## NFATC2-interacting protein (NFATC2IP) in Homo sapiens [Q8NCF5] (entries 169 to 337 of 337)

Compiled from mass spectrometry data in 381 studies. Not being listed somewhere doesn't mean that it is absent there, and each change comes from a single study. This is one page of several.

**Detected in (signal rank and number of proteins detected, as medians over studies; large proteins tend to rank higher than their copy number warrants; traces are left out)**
- QBI-293 cells: #4500 of 7000 (1 study)
- iPSC-derived microglia: #4300 of 6500 (1 study)
- U1 cells (Homo sapiens with Human immunodeficiency virus 1): #4300 of 6400 (1 study)
- NCI-H292 cells: #4100 of 6000 (1 study)
- OCI-Ly1 cells: #4800 of 7900 (1 study)
- GAMG cells: #4600 of 7400 (1 study)
- HT-1080 cells: #5000 of 8500 (2 studies, 4800 to 5200)
- renal proximal tubular epithelial cells: #4700 of 7500 (1 study)
- NCI-H2030 cells: #4300 of 6200 (1 study)
- Ishikawa cells: #4500 of 6800 (1 study)
- transplanted colon organoids: #4500 of 6700 (1 study)
- SKOV3-IP1 cells: #4300 of 6300 (1 study)
- NCI-H1568 cells: #4600 of 7200 (1 study)
- jejunal enteroids: #4500 of 6700 (1 study)
- MDA-MB-468 cells: #4500 of 6700 (3 studies, 3200 to 4600)
- aortic endothelial cells: #5100 of 8600 (1 study)
- KYSE-270 cells: #5100 of 8300 (1 study)
- EBC-1 cells: #4700 of 7100 (1 study)
- IMR-90 cells: #4900 of 7500 (1 study)
- THP-1 macrophages (Homo sapiens with Vaccinia virus): #4800 of 7200 (1 study)
- hESC-derived organoids: #4800 of 7200 (1 study)
- WM239A cells: #4800 of 7200 (1 study)
- gastric cancer cell lines: #4900 of 7500 (1 study)
- skin organoid epidermis: #4800 of 7100 (1 study)
- JJN-3 cells: #5200 of 8400 (1 study)
- LPS141 cells: #5200 of 8200 (1 study)
- A-498 cells: #5000 of 7400 (1 study)
- ovarian tumor: #5500 of 8900 (1 study)
- NCI-H1975 cells: #5200 of 7900 (1 study)
- NCI-H929 cells: #5400 of 8500 (1 study)
- blood outgrowth endothelial cells: #5300 of 8300 (1 study)
- kidney endothelial cells: #5400 of 8500 (1 study)
- Flp-In T-REx 293 cells: #5400 of 8300 (1 study)
- embryonic stem cells: #5300 of 8100 (4 studies, 3600 to 6100)
- medulloblastoma: #5200 of 7700 (2 studies, 4700 to 5700)
- neural stem cells: #5500 of 8400 (2 studies, 4400 to 6500)
- glioblastoma cells: #5600 of 8700 (2 studies, 4900 to 6300)
- lung endothelial cells: #5600 of 8500 (1 study)
- liver endothelial cells: #5700 of 8400 (1 study)
- cardiac endothelial cells: #5700 of 8400 (1 study)
- medulloblastoma tumor: #5700 of 8300 (1 study)
- COR-L24 cells: #5900 of 8500 (1 study)

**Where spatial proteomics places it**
- nucleus: U2OS cells, NCI-H1568 cells, NCI-H1975 cells, NCI-H2009 cells, SGBS preadipocytes

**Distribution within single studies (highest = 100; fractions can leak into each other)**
- haematopoietic and lymphoid cancer cell lines 100, prostate cancer cell lines 53, large intestine cancer cell lines 49, stomach cancer cell lines 49, down to biliary tract cancer cell lines 26
- SK-MEL-1 cells 100, SK-MEL-3 cells 73, G-361 cells 59, SH-4 cells 56, down to RPMI-7951 cells 33
- CAL-33 cells 100, HEK293T cells 78, SK-N-AS cells 53, Jurkat cells 49
- PH5CH hepatocytes 100, HLF cells 92, HLE cells 92, HuH-1 cells 68, down to SNU-182 cells 9
- MIA PaCa-2 cells 100, AsPC-1 cells 97, HPAC cells 31, SW1990 cells 29, down to PANC-1 cells 13
- PH5CM-LTb1 cells 100, PH5CH cells 95, PH5CH-LTm cells 90, HLE cells 87, down to SNU-182 cells 8
- fractions of neural stem cells: nucleus 100, cytosol 41, whole 40

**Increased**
- thalidomide-degrader-resistant vs parental — human A1847 ovarian cancer cells — 1.7× (n=4)
- 15 h (M/early G1) vs 0 h after release from palbociclib arrest — human hTERT-RPE-1 cells synchronised with palbociclib — 1.4× (n=2)
- iPSC 201B7 vs parental dermal fibroblasts — human induced pluripotent stem cells 201B7 vs human dermal fibroblasts HDF1388 in culture — 1.6× (n=3)
- passage 0 vs day 17 of differentiation — human induced pluripotent stem cells differentiated into keratinocytes in culture — 1.6× (n=5)
- co-culture with neural progenitor cells vs spheroids alone — human MCF-7 breast cancer cells FACS-sorted from 3D spheroids — 1.4× (n=4)
- 500 nM decitabine vs untreated — human SKOV3-IP1 ovarian cancer cells — 1.7× (n=3)
- 1 nM R1881 for 28 h vs DMSO — human VCaP prostate cancer cells after 2 days in hormone-deprived medium — 1.5× (n=3)

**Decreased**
- 6 Gy irradiation (48 h) vs untreated, in PBRM1 knockout cells — human 1BR3-hTERT immortalized fibroblasts — 2.6× (n=2)
- ITM2B knockdown vs control — migrasomes purified from human 786-O renal carcinoma cells — 1.8× (n=3)
- NS1 G184R vs NS1 G184 virus (dsRNA-binding mutant, F103/M106 background) — human A549 cells — quantified only in dsRBD mutant FM G184 (n=6)
- adrenocortical tumour vs normal adrenal tissue — adrenal gland tissue from children — 1.6× (n=32)
- HIV-1 and SARS-CoV-2 co-infection vs mock — primary human brain astrocytes cultured from healthy cortical tissue — 1.4× (n=3)
- cortical organoids (IDMA medium) vs undifferentiated iPSCs — 10-week cortical organoids differentiated from human induced pluripotent stem cells vs human induced pluripotent stem cells (UCLiOO017-A-1 line) — quantified only in iPSC (n=3)
- embryoid body differentiation vs undifferentiated stem cells — embryoid bodies differentiated from human H9 embryonic stem cells vs human H9 embryonic stem cells — 1.6× (n=3)
- embryoid body differentiation vs undifferentiated stem cells — embryoid bodies differentiated from human HS980 embryonic stem cells vs human HS980 embryonic stem cells — 1.4× (n=3)
- 5 µM FRB44 vs untreated — patient-derived GNS166 glioma stem cells cultured as adherent neural stem cell cultures — 1.6× (n=4)
- 5 µM FRB56 vs untreated — patient-derived GNS166 glioma stem cells cultured as adherent neural stem cell cultures — 1.6× (n=4)
- gefitinib-resistant HCC827/GR vs parental HCC827 — human HCC827 lung adenocarcinoma cells — 2.3× (n=3)
- E326K GCase overexpression vs empty vector — human Flp-In T-REx HEK293 cells inducibly expressing V5-FLAG-tagged GCase or empty vector — 1.4× (n=2)
- venetoclax-azacitidine resistant subline vs parental — human HL-60 acute myeloid leukemia cells — 1.6× (n=4)
- narciclasine (24 h) vs DMSO — human HMC3 microglial cells — 1.9× (n=3)
- Torin2 (24 h) vs DMSO — human HMC3 microglial cells — 2.1× (n=3)
- replicative senescent vs proliferative — NP-40-insoluble fraction of human IMR90 lung fibroblasts — 2.4× (n=4)
- replicative senescent vs proliferative, both ATP-supplemented — NP-40-insoluble fraction of human IMR90 lung fibroblasts — 1.9× (n=4)
- replicative senescent vs proliferative — NP-40-soluble fraction of human IMR90 lung fibroblasts — 1.7× (n=4)
- Inflachromene (5 days) vs untreated — proliferative early-passage human IMR90 lung fibroblasts — 2.4× (n=3)
- DMAG-17 (3 days) vs untreated — proliferative early-passage human IMR90 lung fibroblasts — 1.5× (n=3)
- serum starvation (0.01% FBS, 1 day) vs complete medium — proliferative early-passage human IMR90 lung fibroblasts — 2.3× (n=3)
- induced hepatocytes vs iPSCs, both control — induced hepatocytes differentiated from human iPSCs in culture vs human induced pluripotent stem cells — quantified only in iPSC control (n=5)
- Ngn2-induced neurons (18 days) vs hiPSCs — human hiPSC-derived Ngn2-induced neurons vs human hiPSCs — 8.6× (n=2)
- day 1 vs day 0 of neuronal differentiation — H9 human embryonic stem cells differentiating into induced neurons by NGN2 induction — 1.4× (n=2)
- day 2 vs day 0 of neuronal differentiation — H9 human embryonic stem cells differentiating into induced neurons by NGN2 induction — 1.4× (n=2)
- day 4 vs day 0 of neuronal differentiation — H9 human embryonic stem cells differentiating into induced neurons by NGN2 induction — 1.5× (n=2)
- day 6 vs day 0 of neuronal differentiation — H9 human embryonic stem cells differentiating into induced neurons by NGN2 induction — 1.6× (n=2); this study has 4 more such comparisons
- 9 days of differentiation vs undifferentiated iPSCs — human iPSC-derived NGN2-induced glial-free excitatory neurons (igNeurons) differentiated from iPSCs — quantified only in iPSC day 0 (n=3)
- day 40 neurons vs undifferentiated iPSCs — human iPSC-derived NGN2-induced glial-free excitatory neurons (igNeurons) differentiated from iPSCs — quantified only in iPSC day 0 (n=3)
- day 17 of differentiation vs day 0 — human induced pluripotent stem cells differentiated into keratinocytes in culture — 2.3× (n=5)
- day 7 of neuronal differentiation vs undifferentiated iPSCs — human KOLF2.1J iPSCs differentiated into neurons in culture — 4.2× (n=5)
- day 10 of neuronal differentiation vs undifferentiated iPSCs — human KOLF2.1J iPSCs differentiated into neurons in culture — 4.4× (n=5)
- day 14 of neuronal differentiation vs undifferentiated iPSCs — human KOLF2.1J iPSCs differentiated into neurons in culture — 4.4× (n=5)
- day 21 of neuronal differentiation vs undifferentiated iPSCs — human KOLF2.1J iPSCs differentiated into neurons in culture — 5.4× (n=5)
- day 28 of neuronal differentiation vs undifferentiated iPSCs — human KOLF2.1J iPSCs differentiated into neurons in culture — 2.6× (n=5)
- day 5 vs day 0 of doxycycline-induced NGN3 differentiation — human NGN3-inducible iPSC-derived neurons (NGN3m line) differentiated in culture — 1.8× (n=3)
- day 7 of differentiation vs day 0 iPSCs — human Ff-I01 iPSCs differentiated into hepatocyte-like cells in 2D culture — 1.7× (n=3)
- day 9 of differentiation vs day 0 iPSCs — human Ff-I01 iPSCs differentiated into hepatocyte-like cells in 2D culture — 2.3× (n=3)
- day 11 of differentiation vs day 0 iPSCs — human Ff-I01 iPSCs differentiated into hepatocyte-like cells in 2D culture — 3.1× (n=3)
- day 13 of differentiation vs day 0 iPSCs — human Ff-I01 iPSCs differentiated into hepatocyte-like cells in 2D culture — 4.5× (n=3); this study has 2 more such comparisons
- heat shock (0 h recovery) vs mock shock — NP-40-soluble proteins of human K562 cells — 1.3× (n=3)
- imatinib-resistant ImR vs parental K562, both drug-free — human K562 chronic myeloid leukemia cells and their imatinib-resistant derivative ImR — 1.4× (n=4)
- differentiation day 2 (48 h) vs proliferating myoblasts (day -1) — immortalized human KM155C25 skeletal muscle satellite cells — 1.3× (n=3)
- differentiation day 3 (72 h) vs proliferating myoblasts (day -1) — immortalized human KM155C25 skeletal muscle satellite cells — 1.5× (n=3)
- differentiation day 4 (96 h) vs proliferating myoblasts (day -1) — immortalized human KM155C25 skeletal muscle satellite cells — 1.6× (n=3)
- palbociclib (7 days) vs DMSO, in serum-containing medium — human MDA-MB-231 breast cancer cells — 2.2× (n=2)
- palbociclib (7 days) vs DMSO, serum-free medium for the last 24 h — human MDA-MB-231 breast cancer cells — 2.4× (n=3)
- doxycycline-induced EWSR1-FLI1 knockdown vs untreated — human MHH-ES-1 Ewing sarcoma cells with doxycycline-inducible EWSR1-FLI1 shRNA — 2.1× (n=3)
- HPV8 E7 expression vs empty vector — human N/TERT keratinocytes grown on fibronectin-coated dishes for 96 h — quantified only in Empty vector (n=6)
- compound T (48 h) vs DMSO — human PC3 cells — 1.6× (n=3)
- day 3 vs day 0 of neuronal induction, 2D culture — human ReNcell neural stem cells differentiated into neurons — 1.9× (n=2)
- day 8 vs day 0 of neuronal induction, 2D culture — human ReNcell neural stem cells differentiated into neurons — 2.5× (n=2)
- day 18 vs day 0 of neuronal induction, 2D culture — human ReNcell neural stem cells differentiated into neurons — 2.2× (n=2)
- day 3 vs day 0 of neuronal induction, 3D culture — human ReNcell neural stem cells differentiated into neurons — 1.5× (n=2); this study has 2 more such comparisons
- differentiated vs undifferentiated, wild type — human SH-SY5Y neuroblastoma cells — 2.2× (n=3)
- FT671 vs DMSO, undifferentiated — human SH-SY5Y neuroblastoma cells — 2.5× (n=3)
- retinoic acid then retinoic acid plus TPA in 10% FBS for 6 days vs undifferentiated — human SH-SY5Y neuroblastoma cells — 2.4× (n=3)
- differentiation for 10 days vs undifferentiated, wild type — human SH-SY5Y neuroblastoma cells — 1.9× (n=3)
- MVA infection (12 h) vs mock-infected (12 h) — PMA-differentiated human THP-1 macrophages — 1.6× (n=2)
- MVA infection with cytosine arabinoside (12 h) vs mock-infected (12 h) — PMA-differentiated human THP-1 macrophages — 1.5× (n=2)
- PMA-differentiated M0 macrophages vs undifferentiated THP-1 monocytes — PMA-differentiated human THP-1 macrophages vs human THP-1 cells — 1.9× (n=3)
- TA shRNA knockdown vs wild type (10 days) — human WaGa Merkel cell carcinoma cells — 1.5× (n=3)

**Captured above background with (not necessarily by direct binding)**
- XIST RNA FISH+ labeling vs control — streptavidin pull-downs of biotinylated proteins from fixed human cultured cells — quantified only in XIST FISH+ (n=3)
- BirA-RAD18 vs BirA control, both UV-exposed with biotin — streptavidin pull-downs from human HEK-293 cells expressing AP-ubiquitin and BirA constructs — 2.5× (n=3)
- TRMT112-BirA* pull-down vs eGFP-BirA* — BioID streptavidin pull-downs from human HEK293T cells — 2.6× (n=5)
- Af1521 beads vs empty beads, with wild-type PARP14 expressed — Af1521 macrodomain pull-downs from human HEK293T cells expressing YFP-PARP14 vs empty control-bead pull-downs from human HEK293T cells expressing YFP-PARP14 — quantified only in WT Af1521 (n=5, technical repeats)
- TurboID-Δ40p53α pull-down vs TurboID alone — streptavidin pull-downs from human U2OS Flp-In T-REx cells expressing TurboID fusions, induced with tetracycline for 24 h — quantified only in Δ40p53α (n=3)

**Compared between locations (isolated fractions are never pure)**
- nuclear fraction vs cytoplasmic fraction — Homo sapiens HEK293F cells — 1.7× higher (n=4)
- HepG2 cells vs PH5CH hepatocytes — Homo sapiens — 1.8× lower (n=3)
- HUVECs vs iPSCs — Homo sapiens — 1.6× higher (n=3)
- nucleus vs whole cell input — human neural stem cells — 2.3× higher (n=4)
- nucleus vs cytosol — human neural stem cells — 2.3× higher (n=4)

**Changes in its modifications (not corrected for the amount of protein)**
- K268 acetylation (Q8NCF5): MS-275 (3 µM, 24 h) vs untreated — human HAP1 cells — 1.3× lower (n=3)
- K268 acetylation (Q8NCF5): HDAC3 knockout with catalytically inactive HDAC3 vs wild type — human HAP1 cells — 1.3× lower (n=3)
- S168 phosphorylation (Q8NCF5): HBSS starvation (1 h) vs fed DMEM — human A549 cells — 2.2× higher (n=6)
- S168 phosphorylation (Q8NCF5): MRTX1257 (24 h) vs DMSO — human MIA PaCa-2 pancreatic cancer cells — 1.3× higher (n=4)
- S173 phosphorylation (Q8NCF5): MRTX1257 (24 h) vs DMSO — human NCI-H358 lung cancer cells — 1.9× lower (n=4)
- S173 phosphorylation (Q8NCF5): MRTX1257 (24 h) vs DMSO — human MIA PaCa-2 pancreatic cancer cells — 1.5× lower (n=4)
- S173 phosphorylation (Q8NCF5): cisplatin for 24 h vs untreated, V5-CT45 cells — human OVCAR5 ovarian cancer cells — quantified only in CT45 cisplatin 24h (n=4)
- S198 phosphorylation (Q8NCF5): 10% serum (10 min) vs untreated — human MIA PaCa-2 cells — 2.6× lower (n=4)
- S198 phosphorylation (Q8NCF5): cisplatin for 24 h vs untreated, V5 control cells — human OVCAR5 ovarian cancer cells — quantified only in V5 cisplatin 24h (n=4)
- S198 phosphorylation (Q8NCF5): vvDD-IL2 vaccinia virus infection vs mock — human PANC-1 pancreatic carcinoma cells — 1.7× lower (n=4)
- S201 phosphorylation (Q8NCF5): Salmonella infection (30 min) vs uninfected — human HCT116 cells — 1.7× lower (n=3)
- S201 phosphorylation (Q8NCF5): cisplatin for 24 h vs untreated, V5 control cells — human OVCAR5 ovarian cancer cells — 1.9× higher (n=4)
- S201 phosphorylation (Q8NCF5): cisplatin for 24 h vs untreated, V5-CT45 cells — human OVCAR5 ovarian cancer cells — 2.7× higher (n=4)
- S201 phosphorylation (Q8NCF5): DYRK1A(WT)-SFB overexpression vs parental — human RPE-1 retinal pigment epithelial cells — 2.4× lower (n=4)
- S201 phosphorylation (Q8NCF5): kinase-dead DYRK1A(K188R)-SFB vs wild-type DYRK1A-SFB overexpression — human RPE-1 retinal pigment epithelial cells — 2.7× higher (n=4)
- S204 phosphorylation (Q8NCF5): calcium ionophore-derived EVs (30 min) vs PBS — human HMEC-1 microvascular endothelial cells — 2× lower (n=3)
- S204 phosphorylation (Q8NCF5): FGF4 (1 h) vs untreated — human MCF-7 breast cancer cells — 2.3× lower (n=3)
- S204 phosphorylation (Q8NCF5): DYRK1A(WT)-SFB overexpression vs parental — human RPE-1 retinal pigment epithelial cells — 2.9× lower (n=4)
- S204 phosphorylation (Q8NCF5): kinase-dead DYRK1A(K188R)-SFB vs wild-type DYRK1A-SFB overexpression — human RPE-1 retinal pigment epithelial cells — 3× higher (n=4)
- S204 phosphorylation (Q8NCF5): lipid-tethered Siglec-9 glycopolypeptide vs vehicle, both with LPS for 5 min — CMAS knockout THP-1 macrophages stimulated with LPS — 1.3× higher (n=3)
- S220 phosphorylation (Q8NCF5): 30 min anti-IgM stimulation vs unstimulated, both with DMSO solvent — human BL-2 Burkitt lymphoma cells — 1.5× higher (n=2)
- S234 phosphorylation (Q8NCF5): MRTX1257 (24 h) vs DMSO — human NCI-H358 lung cancer cells — 1.3× lower (n=4)
- S314 phosphorylation (Q8NCF5): kinase-dead DYRK1A(K188R)-SFB vs wild-type DYRK1A-SFB overexpression — human RPE-1 retinal pigment epithelial cells — 1.9× higher (n=4)
- S338 phosphorylation (Q8NCF5): 10% serum (10 min) vs untreated — human MIA PaCa-2 cells — 2.2× lower (n=4)
- S338 phosphorylation (Q8NCF5): additional 10% serum (10 min) vs untreated — human SU-DHL-4 cells — 1.9× higher (n=4)
- S366 phosphorylation (Q8NCF5): MRTX1257 (72 h) vs DMSO — human SW837 colorectal cancer cells — 1.7× lower (n=4)
- S369 phosphorylation (Q8NCF5): hypoxia and glucose deprivation vs normoxia and glucose-replete — human 5637 bladder cancer cells — 2.4× lower (n=3)
- S369 phosphorylation (Q8NCF5): osimertinib-resistant AZR3 vs sensitive parental, both treated with 50 nM osimertinib for 1 h — human H1975 lung adenocarcinoma cells — 1.8× higher (n=3)
- S369 phosphorylation (Q8NCF5): osimertinib-resistant AZR4 vs sensitive parental, both treated with 50 nM osimertinib for 1 h — human H1975 lung adenocarcinoma cells — 1.5× higher (n=3)
- S369 phosphorylation (Q8NCF5): MRTX1257 (72 h) vs DMSO — human SW837 colorectal cancer cells — 1.4× lower (n=4)
- S37 phosphorylation (Q8NCF5): vvDD-IL2 vaccinia virus infection vs mock — human PANC-1 pancreatic carcinoma cells — 2.7× higher (n=4)
- S390 phosphorylation (Q8NCF5): 30 min anti-IgM stimulation vs unstimulated, both with DMSO solvent — human BL-2 Burkitt lymphoma cells — 1.8× higher (n=2)
- S390 phosphorylation (Q8NCF5): 10% serum (10 min) vs untreated — human DLD-1 cells — 7.5× higher (n=4)
- S390 phosphorylation (Q8NCF5): 10% serum (10 min) vs untreated — human HaCaT cells — 2.9× higher (n=4)
- S390 phosphorylation (Q8NCF5): glucagon vs vehicle — human hepatocellular carcinoma cells, phosphopeptide-enriched — quantified only in glucagon (n=4)
- S390 phosphorylation (Q8NCF5): 10% serum (10 min) vs untreated — human MIA PaCa-2 cells — 3× higher (n=4)
- S84 phosphorylation (Q8NCF5): DYRK1B-SFB overexpression (doxycycline, 36 h) vs DYRK1B control line — human RPE1 epithelial cells — 1.3× lower (n=2)
- S90 and/or S92 phosphorylation (Q8NCF5): vvDD-IL2 vaccinia virus infection vs mock — human PANC-1 pancreatic carcinoma cells — 1.5× lower (n=4)
- S92 phosphorylation (Q8NCF5): MRTX1257 (72 h) vs DMSO — human SW837 colorectal cancer cells — 3.4× higher (n=4)
- T190 phosphorylation (Q8NCF5): RICTOR shRNA vs scrambled shRNA, both not irradiated — human ACHN kidney cancer cells with RICTOR shRNA vs human ACHN kidney cancer cells with scrambled shRNA — 9× higher (n=4)